## E3 ubiquitin-protein ligase RNF166 (RNF166) in Homo sapiens

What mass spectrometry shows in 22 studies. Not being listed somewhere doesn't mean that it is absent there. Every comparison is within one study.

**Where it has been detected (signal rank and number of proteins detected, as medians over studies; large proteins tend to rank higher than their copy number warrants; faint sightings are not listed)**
* iPSC-derived microglia — rank 4100 of 6500 (1 study)
* iPSC-derived macrophages — rank 5200 of 9100 (1 study)
* HUVEC — rank 4900 of 7300 (2 studies, 4100 to 5600)
* THP-1 cells — rank 4800 of 7100 (1 study)
* lung endothelial cells — rank 5400 of 8500 (1 study)
* cardiac endothelial cells — rank 5400 of 8400 (1 study)
* aortic endothelial cells — rank 5500 of 8600 (1 study)
* brain endothelial cells — rank 5500 of 8500 (1 study)
* kidney endothelial cells — rank 5500 of 8500 (1 study)
* liver endothelial cells — rank 5700 of 8400 (1 study)

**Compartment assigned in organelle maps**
* cytosol — NCI-H2009 cells

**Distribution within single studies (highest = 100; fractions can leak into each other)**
* HCC1187 cells 100, BT-549 cells 45, HCC1937 cells 40, HCC1954 cells 37, down to SK-BR-3 cells 19
* SUM149PT cells 100, BT-20 cells 76, HCC38 cells 64, CAL-51 cells 64, down to HCC1419 cells 39
* TALL-104 cells 100, REH cells 58, Kasumi-10 cells 56, COG-LL-394h cells 54, down to ALL-PO cells 23

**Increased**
* human Calu-3 lung adenocarcinoma cells; alpha variant SARS-CoV-2 (7 days) vs not infected: 1.3× (n=3)
* human HCC827 lung adenocarcinoma cells; gefitinib-resistant HCC827/GR vs parental HCC827: 1.9× (n=3)
* human HCT-116 colon cancer cells; CB093 (24 h) vs DMSO: 2× (n=4)
* human IMR90 lung fibroblasts; 8 uM Bortezomib (4 h) vs untreated, senescent cells: 1.7× (n=4)
* human PaTu-8988T pancreatic cancer cells; 5 uM brequinar (24 h) vs DMSO: 1.4× (n=3)

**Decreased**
* primary B cells isolated from human peripheral blood and cultured; EBV infection (2 days) vs uninfected: 1.5× (n=3)
* primary B cells isolated from human peripheral blood and cultured; EBV infection (4 days) vs uninfected: 1.6× (n=3)
* primary B cells isolated from human peripheral blood and cultured; EBV infection (7 days) vs uninfected: 1.5× (n=3)
* primary B cells isolated from human peripheral blood and cultured; EBV infection (14 days) vs uninfected: 1.8× (n=3)
* primary B cells isolated from human peripheral blood and cultured; EBV infection (28 days) vs uninfected: 2.2× (n=3)
* cultured human cells; covalent PIN1 inhibitor CL41 vs DMSO: 1.4× (n=2)
* human HEK293T cells; chronic heat stress 39 °C for 4 days vs 37 °C, wild type: 1.6× (n=3)
* human HMC3 microglial cells; narciclasine (24 h) vs DMSO: 2.6× (n=3)
* in vitro polarized macrophages derived from blood monocytes of healthy donors; M1 polarization (LPS + IFN-gamma) vs M2 polarization (IL-4 + IL-13): quantified only in M2 macrophages (n=3)
* human SW1222 colorectal cancer cells; hypoxia vs normoxia, both at pH 6.4: 3.5× (n=3)
* PMA-differentiated human THP-1 macrophages; MVA infection (12 h) vs mock-infected (12 h): 2.2× (n=2)
* PMA-differentiated human THP-1 macrophages; MVA infection with cytosine arabinoside (12 h) vs mock-infected (12 h): 2.2× (n=2)
* PMA-differentiated human THP-1 macrophages; heat-inactivated MVA (12 h) vs mock-infected (12 h): 1.7× (n=2)

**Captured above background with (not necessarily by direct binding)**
* streptavidin pull-downs of biotinylated ubiquitin probes from human cell lysate; Ub-ADPr probe pull-down vs Ub75 control probe, without H2O2: quantified only in Ub-ADPr no H2O2 (n=3)

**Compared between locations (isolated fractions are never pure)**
* Homo sapiens CD4+ T cells; nucleus vs cytosol, resting cells: 1.9× lower (n=3)